== MGRN1 (E3 ubiquitin-protein ligase MGRN1), Homo sapiens [O60291] ==

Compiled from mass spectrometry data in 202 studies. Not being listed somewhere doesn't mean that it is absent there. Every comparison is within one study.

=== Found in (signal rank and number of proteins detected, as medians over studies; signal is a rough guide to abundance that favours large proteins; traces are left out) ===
- EBC-1 cells; #1300 of 7100 (1 study)
- iPSC-derived cortical neurons; #1900 of 4600 (1 study)
- Ewing sarcoma cells; #2800 of 7300 (1 study)
- RCC4 cells; #2700 of 6300 (1 study)
- cortical organoids; #2700 of 6100 (1 study)
- cerebral organoids; #2500 of 4800 (2 studies, 1400 to 3600)
- induced neurons; #3200 of 7600 (3 studies, 1500 to 3500)
- astrocytes (Homo sapiens with Human immunodeficiency virus 1 with Severe acute respiratory syndrome coronavirus 2); #2800 of 5600 (1 study)
- iPSC-derived astrocytes; #3100 of 6900 (2 studies, 2800 to 3300)
- SW620 cells; #3400 of 7900 (1 study)
- granulosa cells; #2600 of 4600 (1 study)
- astrocytes (Homo sapiens with Severe acute respiratory syndrome coronavirus 2); #2800 of 5600 (1 study)
- astrocytes; #2700 of 4800 (2 studies)
- Flp-In T-REx 293 cells; #3600 of 8300 (1 study)
- proximal tubular epithelial cells; #3200 of 6400 (1 study)
- ARPE-19 cells; #3600 of 8300 (1 study)
- GSC456 glioblastoma stem cells; #3300 of 7000 (1 study)
- BT-549 cells; #3500 of 7500 (1 study)
- COR-L24 cells; #3800 of 8500 (1 study)
- embryonic stem cells; #4100 of 9000 (3 studies, 3800 to 5400)
- MelJuSo cells; #3500 of 6700 (1 study)
- PC-3 cells; #3800 of 7500 (2 studies, 3000 to 4700)
- TT cells; #4000 of 8100 (1 study)
- differentiated neural progenitor cells; #3400 of 5900 (1 study)
- U2OS cells; #4000 of 8000 (5 studies, 3700 to 5900)
- SK-MEL-28 cells; #4700 of 11000 (1 study)
- valve interstitial cells; #3900 of 7600 (1 study)
- lymphoma cell lines; #4400 of 9100 (1 study)
- kidney tubular epithelial cells; #4400 of 9200 (1 study)
- iPSC-derived cardiomyocytes; #4300 of 8600 (2 studies, 3500 to 5000)
- KYSE-270 cells; #4200 of 8300 (1 study)
- Calu-3 cells; #4000 of 7400 (2 studies, 3100 to 4800)
- HepG2 cells; #3900 of 7200 (13 studies, middle half 3200 to 4600)
- hepatic stellate cells; #3700 of 6400 (1 study)
- MFM223 and MDA-MB-231 cells; #3900 of 6900 (1 study)
- neural stem cells; #4300 of 8400 (2 studies, 3700 to 4900)
- cancer cell lines; #4000 of 7300 (1 study)
- RKO cells; #4100 of 7300 (2 studies, 3700 to 4400)
- N/TERT-1 keratinocytes; #3900 of 6900 (1 study)
- THP-1 cells; #3700 of 6000 (1 study)
- Huh7 cells (Homo sapiens with MERS coronavirus); #4000 of 6900 (1 study)
- skin organoid epidermis; #4100 of 7100 (1 study)
- cerebral cortex; #3800 of 6200 (2 studies, 3700 to 3900)
- entorhinal cortex; #3400 of 4800 (1 study)
- Huh7 cells (Homo sapiens with Severe acute respiratory syndrome coronavirus 2); #4200 of 7600 (1 study)
- Huh7 cells (Homo sapiens with SARS coronavirus); #3900 of 6500 (1 study)
- HEK293 cells; #4300 of 7900 (10 studies, middle half 3800 to 5000)
- midbrain organoids; #3900 of 6300 (1 study)
- TIG-3 cells; #4000 of 6700 (1 study)
- iPSC-derived neurons; #4100 of 6900 (3 studies, 3800 to 4200)
- SU.86.86 cells; #4400 of 7900 (1 study)
- GAMG cells; #4200 of 7000 (2 studies, 4000 to 4400)
- 1321N1 cells; #5200 of 11000 (1 study)
- dermal fibroblasts; #4000 of 6400 (3 studies, 3700 to 4400)
- MDA-MB-231 cells; #4000 of 6400 (1 study)
- cholangiocytes; #4400 of 7500 (1 study)
- organotypic epidermis; #4100 of 6700 (1 study)
- HCCLM3 cells; #3900 of 5800 (1 study)
- HEK293T cells; #4400 of 7600 (5 studies, 3100 to 6600)
- liver sinusoidal endothelial cells; #4200 of 6800 (1 study)
- blood outgrowth endothelial cells; #4700 of 8300 (1 study)
- A549 cells; #4600 of 7900 (7 studies, 3900 to 5400)
- germinal vesicle oocytes; #4000 of 6000 (1 study)
- iPSC-derived midbrain dopaminergic neurons; #4200 of 6800 (2 studies, 4000 to 4400)
- MCF7 cells; #4800 of 8600 (3 studies, 4700 to 5000)
- intestinal organoid monolayers (Homo sapiens with microbial community); #4100 of 6300 (1 study)
- prefrontal cortex; #4800 of 8500 (1 study)
- pericytes; #4200 of 6500 (1 study)
- A549-ACE2 cells; #3900 of 5700 (1 study)
- lentoid bodies; #4800 of 8700 (1 study)
- cardiac organoids; #4200 of 6600 (1 study)
- pancreatic neuroendocrine neoplasm; #4300 of 7000 (1 study)
- Huh7 cells; #4600 of 7600 (7 studies, 3900 to 5800)
- iPSC-derived neural cells; #4800 of 8300 (1 study)
- A549-ACE2 cells (Homo sapiens with Severe acute respiratory syndrome-related coronavirus); #4000 of 5700 (1 study)
- MV4-11 cells; #4500 of 7400 (3 studies, 2300 to 5400)
- Hs 578T cells; #4000 of 5800 (1 study)
- SH-SY5Y cells; #5200 of 9400 (2 studies, 4500 to 5800)
- HAP1 cells; #4500 of 7200 (3 studies, 3100 to 5700)
- MIA PaCa-2 cells; #4500 of 6900 (2 studies, 4300 to 4700)
- Ishikawa cells; #4500 of 6800 (1 study)
- pericytes (Homo sapiens with Human immunodeficiency virus 1 with Severe acute respiratory syndrome coronavirus 2); #4400 of 6500 (1 study)
- 293T cells; #4700 of 7600 (1 study)
- CD4+ T cells; #4800 of 7700 (2 studies, 4700 to 4900)
- pericytes (Homo sapiens with Severe acute respiratory syndrome coronavirus 2); #4400 of 6500 (1 study)
- osteosarcoma cells; #4600 of 7100 (1 study)
- fibroblasts; #4800 of 7600 (1 study)
- foreskin fibroblasts; #5200 of 9000 (1 study)
- 293T cells (Homo sapiens with Severe acute respiratory syndrome coronavirus 2); #4800 of 7600 (1 study)
- SW480 cells; #5100 of 8500 (3 studies, 3200 to 5600)
- giant cell tumor of bone cells; #4600 of 7000 (1 study)
- VCaP cells; #4600 of 7100 (1 study)
- HT-1080 cells; #5100 of 8500 (2 studies, 4800 to 5400)
- iPSC-derived endothelial cells; #4600 of 6700 (1 study)
- MDA-MB-468 cells; #5800 of 11000 (1 study)
- KBM-7 cells; #4800 of 7500 (1 study)
- pancreatic cancer cells; #4700 of 7000 (2 studies, 4100 to 5200)
- induced pluripotent stem cells; #4900 of 7900 (10 studies, middle half 4700 to 5300)
- liver endothelial cells; #5200 of 8400 (1 study)
- A549-hACE2 cells; #4600 of 6700 (1 study)
- LS1034 cells; #5000 of 7900 (1 study)
- NCI-H1568 cells; #4800 of 7200 (1 study)
- iPSC-derived macrophages; #5500 of 9100 (1 study)
- D283 Med cells; #5600 of 9600 (1 study)
- white matter; #4800 of 6900 (1 study)
- BT-20 cells; #5200 of 8100 (1 study)
- melanoma cells; #5000 of 7400 (1 study)
- A-498 cells; #5000 of 7400 (1 study)
- lung endothelial cells; #5300 of 8500 (1 study)
- bone marrow mesenchymal stem cells; #4900 of 7100 (1 study)
- Jurkat cells; #5100 of 7600 (2 studies, 4900 to 5200)
- iPSC-derived astrocytes (Homo sapiens with JC polyomavirus); #5100 of 7600 (1 study)
- cardiac endothelial cells; #5400 of 8400 (1 study)
- brain endothelial cells; #5400 of 8500 (1 study)
- U-87 MG cells; #5100 of 7400 (1 study)
- iPSC-derived neuronal cells; #5200 of 7600 (1 study)
- kidney endothelial cells; #5500 of 8500 (1 study)
- HCT116 cells; #5400 of 8300 (5 studies, 1400 to 5800)
- hTERT RPE-1 cells; #5300 of 7800 (2 studies, 4700 to 5800)
- Caco-2 cells; #5100 of 7400 (1 study)
- mesenchymal stem cells; #5200 of 7500 (1 study)
- aortic endothelial cells; #5600 of 8600 (1 study)
- MCF10A cells; #5600 of 8400 (2 studies, 4900 to 6300)
- LS180 cells; #6400 of 11000 (1 study)
- HUVEC; #5700 of 8500 (3 studies, 4400 to 5700)
- iPSC-derived dopaminergic neurons; #6000 of 8800 (1 study)
- embryoid bodies; #6600 of 9500 (1 study)

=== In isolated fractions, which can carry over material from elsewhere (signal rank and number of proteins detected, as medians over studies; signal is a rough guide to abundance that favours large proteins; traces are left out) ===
- HEK293T cells, extracellular vesicles; #440 of 2500 (1 study)
- A549 cells, early endosomes (Homo sapiens with Influenza A virus); #930 of 7400 (1 study)
- pancreatic stellate cells, cell surface; #470 of 1800 (1 study)
- HEK293T cells, lysosomes; #600 of 2600 (1 study)
- HEK293T cells, REEP5-positive ER membrane vesicles; #770 of 3700 (1 study)
- BEL-1 cells, cell surface; #630 of 2300 (1 study)
- TOM-1 cells, cell surface; #640 of 2300 (1 study)
- N/TERT keratinocytes, cell surface; #730 of 2800 (1 study)
- SEM cells, cell surface; #670 of 2400 (1 study)
- amniotic fluid, extracellular vesicles; #910 of 4100 (2 studies, 660 to 1200)
- A549 cells, late endosomes (Homo sapiens with Influenza A virus); #1200 of 7200 (1 study)
- NB-EBC1 cells, plasma membrane; #1400 of 5000 (1 study)

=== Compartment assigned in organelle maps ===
- endoplasmic reticulum (UniProt gives early endosome and cytoplasm); MRC-5 cells, fibroblasts
- cytoplasm; MRC-5 cells, fibroblasts
- plasma membrane; HEK293 cells, A549 cells

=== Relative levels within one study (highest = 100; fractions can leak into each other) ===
- biliary tract cancer cell lines 100, central nervous system cancer cell lines 67, endometrium cancer cell lines 66, soft tissue cancer cell lines 60, down to haematopoietic and lymphoid cancer cell lines 26
- TOM-1 cells cell surface 100, BEL-1 cells cell surface 72, SEM cells cell surface 68, REH cells cell surface 58, down to RS4;11 cells cell surface 14
- fractions of HEK293T cells: REEP5-positive ER membrane vesicles 100, microsomes 27, whole 14
- fractions of MDA-MB-231 cells: small extracellular vesicles 100, blebbisomes 57, large extracellular vesicles 50, motile vesicles 45

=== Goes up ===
- human 22Rv1 prostate cancer cells vs human RWPE-1 benign prostate epithelial cells | 22Rv1 prostate cancer cells vs benign RWPE-1 cells, both in MEM | 2x (n=3)
- 10-week cortical organoids differentiated from human induced pluripotent stem cells vs human induced pluripotent stem cells (UCLiOO017-A-1 line) | cortical organoids (IDMA medium) vs undifferentiated iPSCs | 4.5x (n=3)
- 10-week cortical organoids differentiated from human induced pluripotent stem cells vs human induced pluripotent stem cells (UCLiOO017-A-1 line) | cortical organoids (BrainPhys medium) vs undifferentiated iPSCs | 3.7x (n=3)
- human HEK293T cells | MG132 vs DMSO in complete medium | 2.2x (n=4)
- lysosomes purified from human HEK293T cells | LYSET knockout vs wild type | 3.7x (n=3)
- human HFFF-TERT fibroblasts | MG132 (from 2 h after infection) vs no MG132, in vaccinia virus infection at 12 h | 1.8x (n=3)
- human Huh7 hepatoma cells | 10 mM FAC vs untreated | 1.6x (n=4)
- human hiPSC-derived Ngn2-induced neurons vs human hiPSCs | Ngn2-induced neurons (18 days) vs hiPSCs | 5.7x (n=2)
- H9 human embryonic stem cells differentiating into induced neurons by NGN2 induction | day 8 vs day 0 of neuronal differentiation | 1.4x (n=2)
- H9 human embryonic stem cells differentiating into induced neurons by NGN2 induction | day 10 vs day 0 of neuronal differentiation | 1.5x (n=2)
- H9 human embryonic stem cells differentiating into induced neurons by NGN2 induction | day 12 vs day 0 of neuronal differentiation | 1.4x (n=2)
- human iPSC-derived cells carrying doxycycline-inducible NGN2, cultured feeder-free | day 7 of neuronal induction vs undifferentiated iPSCs | 2.1x (n=3)
- human iPSC-derived cells carrying doxycycline-inducible NGN2, cultured feeder-free | day 14 of neuronal induction vs undifferentiated iPSCs | 1.6x (n=3)
- human iPSC-derived cardiomyocytes | day 60 vs day 5 of maturation, cTnC D65A mutant | 3.9x (n=3)
- human KOLF2.1J iPSCs differentiated into neurons in culture | day 7 of neuronal differentiation vs undifferentiated iPSCs | 2.1x (n=5)
- human KOLF2.1J iPSCs differentiated into neurons in culture | day 10 of neuronal differentiation vs undifferentiated iPSCs | 1.9x (n=5)
- human KOLF2.1J iPSCs differentiated into neurons in culture | day 14 of neuronal differentiation vs undifferentiated iPSCs | 2.1x (n=5)
- human KOLF2.1J iPSCs differentiated into neurons in culture | day 21 of neuronal differentiation vs undifferentiated iPSCs | 2.4x (n=5)
- human KOLF2.1J iPSCs differentiated into neurons in culture | day 28 of neuronal differentiation vs undifferentiated iPSCs | 1.8x (n=5)
- human Ff-I01 iPSCs differentiated into hepatocyte-like cells in 2D culture | day 7 of differentiation vs day 0 iPSCs | 1.3x (n=3)
- human Ff-I01 iPSCs differentiated into hepatocyte-like cells in 2D culture | day 9 of differentiation vs day 0 iPSCs | 1.4x (n=3)
- human Ff-I01 iPSCs differentiated into hepatocyte-like cells in 2D culture | day 11 of differentiation vs day 0 iPSCs | 1.7x (n=3)
- human Ff-I01 iPSCs differentiated into hepatocyte-like cells in 2D culture | day 13 of differentiation vs day 0 iPSCs | 2x (n=3); this study has 2 more such comparisons
- lysosomes isolated by Lyso-IP from human K562 CRISPRi cells (total lysosomal extract) | MYLIP knockdown vs non-targeting control | 1.4x (n=3)
- lysosomes isolated by Lyso-IP from human K562 CRISPRi cells (total lysosomal extract) | ATP6V1E1 knockdown vs non-targeting control | 2.7x (n=3)
- human LNCaP prostate cancer cells vs human RWPE-1 benign prostate epithelial cells | LNCaP prostate cancer cells vs benign RWPE-1 cells, both in MEM | 2.2x (n=3)
- human LUHMES cells differentiated towards neurons in culture | day 15 of differentiation vs day 0, wild type | 3.1x (n=3)
- human MDA-MB-231 breast cancer cells | palbociclib (7 days) vs DMSO, in serum-containing medium | 1.8x (n=2)
- human MIA PaCa-2 pancreatic cancer cells | hydroxychloroquine vs water control | quantified only in HCQ (n=3)
- human OCI-Ly8 diffuse large B cell lymphoma cells | DOT1L inhibitor plus EZH2 inhibitor vs DMSO | 1.6x (n=4)
- pancreatic cells differentiated in vitro from human embryonic stem cell line HUES8 | day 59 duct-like organoids vs day 13 pancreatic progenitors | 1.3x (n=3)
- human PC3 prostate cancer cells vs human RWPE-1 benign prostate epithelial cells | PC3 prostate cancer cells vs benign RWPE-1 cells, both in MEM | 2x (n=3)
- laser-microdissected cells from formalin-fixed prostate tissue of a patient with signet ring cell carcinoma | signet ring carcinoma cells vs non-cancerous epithelial cells | quantified only in signet ring cells (n=3)
- human ReNcell neural stem cells differentiated into neurons | day 8 vs day 0 of neuronal induction, 2D culture | 1.7x (n=2)
- human ReNcell neural stem cells differentiated into neurons | day 18 vs day 0 of neuronal induction, 2D culture | 1.9x (n=2)
- human SH-SY5Y neuroblastoma cells | differentiated vs undifferentiated, wild type | quantified only in Diff WT (n=3)
- human SW620 colorectal adenocarcinoma cells | Pladienolide B (1.5 nM, 48 h) vs untreated | 1.3x (n=3)
- small extracellular vesicles from human triple-negative breast cancer cells | chloroquine vs untreated | 1.5x (n=3)
- human naive pluripotent stem cells differentiated in 2D culture toward trophectoderm | 2% DMSO vs N2B27 medium without DMSO | 1.6x

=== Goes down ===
- human A549-ACE2 cells | tubercidin vs DMSO, SARS-CoV infected | quantified only in SARS-CoV DMSO (n=4)
- extracellular vesicles isolated from human amniotic fluid | term vs second trimester gestation | 2.4x (n=6)
- human Calu-3 cells | SARS-CoV-2 infection (24 h) vs mock | 1.4x (n=3)
- patient-derived GNS166 glioma stem cells cultured as adherent neural stem cell cultures | 5 µM FRB44 vs untreated | 1.6x (n=4)
- patient-derived GNS166 glioma stem cells cultured as adherent neural stem cell cultures | 5 µM FRB56 vs untreated | 1.6x (n=4)
- human HCT116 cells with auxin-inducible degron-tagged UPF1 | auxin-induced UPF1 depletion (24 h) vs DMSO | 1.7x (n=4)
- human HEK293 cells | BI03058451 (1 µM, 24 h) vs DMSO | 1.5x (n=3)
- human HEK293 cells | cycloheximide (100 µg/ml, 24 h) vs DMSO | 1.5x (n=3)
- human HEK293 cells | CC-885 (1 µM, 24 h) vs DMSO | 1.5x (n=3)
- human HEK293 cells | COX6B1 knockout vs wild type | 1.9x (n=3)
- human HEK293 wild-type cells | hypoxia (1% O2, 1 week) vs normoxia (21% O2) | 2.3x (n=3)
- human HFFF-TERT fibroblasts, cell-surface glycoprotein enrichment | vaccinia virus infection (18 h) vs mock | 2.1x (n=2)
- human HMC3 microglial cells | narciclasine (24 h) vs DMSO | 2.1x (n=3)
- human Huh7.5 hepatoma cells transduced with lentivirus | Zika virus infection vs mock, in empty-vector control cells | quantified only in control mock (n=4)
- human Huh7.5 hepatoma cells transduced with lentivirus | dengue virus 2 infection vs mock, in empty-vector control cells | quantified only in control mock (n=5)
- human induced pluripotent stem cells 201B7 vs human dermal fibroblasts HDF1388 in culture | iPSC 201B7 vs parental dermal fibroblasts | 1.7x (n=3)
- small extracellular vesicles from the supernatant of human iPSC-derived astrocytes | JC polyomavirus infection (day 14) vs mock infection | 2.2x (n=4)
- small extracellular vesicles from the supernatant of human iPSC-derived astrocytes | JC polyomavirus infection (day 21) vs mock infection | 2.2x (n=4)
- small extracellular vesicles from the supernatant of human iPSC-derived astrocytes | TNFα and IL-1β stimulation (14 days) vs unstimulated | 1.6x (n=5)
- human MM.1S multiple myeloma cells | E14 (1 µM, 18 h) vs DMSO | 1.7x (n=4)
- surface proteins of human monocyte-derived macrophages differentiated in culture from CD14+ blood monocytes | interferon gamma (M1 polarisation) vs M-CSF-only control | 1.9x (n=2)
- surface proteins of human monocyte-derived macrophages differentiated in culture from CD14+ blood monocytes | interleukin-4 (M2a polarisation) vs M-CSF-only control | 3.1x (n=2)
- human pancreatic ductal adenocarcinoma cells | sotorasib plus JWJ-01-306 vs sotorasib alone (5 days) | 1.5x (n=3)
- human PaTu-8902 pancreatic cancer cells | 500 nM brequinar (7 days) vs DMSO | 1.4x (n=3)
- human PaTu-8902 pancreatic cancer cells | 5 uM brequinar (7 days) vs DMSO | 1.6x (n=3)
- human RPE1 cells arrested in G1 with palbociclib | palbociclib alone (enlarged) vs palbociclib plus Torin1 for 6 days | 1.3x (n=3)
- human SEM B-cell acute lymphoblastic leukemia cells carrying an auxin-inducible degron on CTCF | CTCF degradation by IAA (48 h) vs untreated | 1.5x (n=3)
- PMA-differentiated human THP-1 macrophages | MVA infection with cytosine arabinoside (12 h) vs mock-infected (12 h) | 1.3x (n=2)
- tissue-engineered human veins | reconditioning with whole blood vs decellularized | 1.3x (n=15)

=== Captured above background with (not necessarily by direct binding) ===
- anti-HA pull-downs from human A549 cells constitutively expressing HA-tagged proteins | HA-calnexin pull-down vs HA tag alone, mock-infected | quantified only in CNX mock (n=4)
- probe-labelling pull-downs from human HEK293 MSR cells | 1 uM Rabazi probe vs 1 uM rabeprazole without azide | 5.9x (n=3)
- probe-labelling pull-downs from human HEK293 MSR cells | 10 uM Rabazi probe vs 10 uM rabeprazole without azide | 24x (n=3)
- cell surface of human 293T cells | biotinylated glycoproteins vs non-biotinylated background, parental cells | 140x (n=4)
- cell surface of human 293T cells | biotinylated glycoproteins vs non-biotinylated background, TECPR2 mutant cells | 77x (n=4)
- streptavidin pull-downs from patient-derived glioblastoma culture U3017MG | surface-biotinylated capture vs control capture, hypoxia | quantified only in Surface hypoxia (n=3)

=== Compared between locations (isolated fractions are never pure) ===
- Homo sapiens | blood outgrowth endothelial cells vs umbilical vein endothelial cells, both untreated | 1.6x higher (n=3)
- human HEK293T cells expressing cleavable epitope-tagged REEP5 | microsomes vs cell lysate | 1.9x higher (n=3)
- Homo sapiens | hepatic stellate cells vs hepatocytes | 4.8x higher (n=3)
- Homo sapiens | HepG2 cells vs PH5CH hepatocytes | 4.8x higher (n=3)
- extracellular vesicles from conditioned medium of human Jurkat cells | 30,000 g pellet vs 10,000 g pellet | 1.5x higher (n=3)
- extracellular vesicles from conditioned medium of human Jurkat cells | 100,000 g pellet vs 10,000 g pellet | 1.8x higher (n=3)
- extracellular vesicles from human MDA-MB-231 breast cancer cells | MoVes vs small EVs | 2x lower (n=3)
- Homo sapiens trophectoderm stem cells | extracellular vesicles vs whole cell lysate | quantified only in EVs (n=6)

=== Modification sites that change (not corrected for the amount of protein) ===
- K164 ubiquitylation (GlyGly on lysine) (O60291): left atrial appendage tissue of patients undergoing cardiac valve surgery | atrial fibrillation vs sinus rhythm | 1.6x higher (n=3)
- S106 phosphorylation (O60291): human MIA PaCa-2 cells | 10% serum (10 min) vs untreated | 59x higher (n=4)
- S337 phosphorylation (O60291): human DLD-1 cells | 10% serum (10 min) vs untreated | 13x higher (n=4)
- S515 phosphorylation (O60291): human A549 cells | HBSS starvation (1 h) vs fed DMEM | 2.2x higher (n=6)
- S515 phosphorylation (O60291): human BT-474 cells | 10% serum (10 min) vs untreated | 2.1x lower (n=4)
- S515 phosphorylation (O60291): human cardiac myocytes (HCM) in culture | 10% serum (10 min) vs untreated | 4.2x lower (n=4)
- S515 phosphorylation (O60291): human DLD-1 cells | 10% serum (10 min) vs untreated | 4.6x lower (n=4)
- S515 phosphorylation (O60291): human HaCaT cells | 10% serum (10 min) vs untreated | 4.7x lower (n=4)
- S515 phosphorylation (O60291): human HepG2 cells | 10% serum (10 min) vs untreated | 1.6x lower (n=4)
- S515 phosphorylation (O60291): human MCF7 breast cancer cells | tamoxifen-resistant (TAMR) vs parental, both serum-starved and unstimulated | 6x lower (n=3)
- S515 phosphorylation (O60291): human MIA PaCa-2 cells | 10% serum (10 min) vs untreated | 4x lower (n=4)
- S515 phosphorylation (O60291): human ML-1 cells | 10% serum (10 min) vs untreated | 8.1x lower (n=4)
- S524 phosphorylation (O60291): human 5637 bladder cancer cells | hypoxia and glucose deprivation vs normoxia and glucose-replete | 3x lower (n=3)
- S524 phosphorylation (O60291): human HaCaT cells | 10% serum (10 min) vs untreated | 59x higher (n=4)
- S524 phosphorylation (O60291): human MIA PaCa-2 cells | 10% serum (10 min) vs untreated | 5.8x lower (n=4)
- S524 phosphorylation (O60291): human RPE1 epithelial cells | DYRK1B-SFB overexpression (doxycycline, 36 h) vs DYRK1B control line | 2.2x lower (n=2)
- Y248 phosphorylation (O60291): human cardiac myocytes (HCM) in culture | 10% serum (10 min) vs untreated | 3.7x lower (n=4)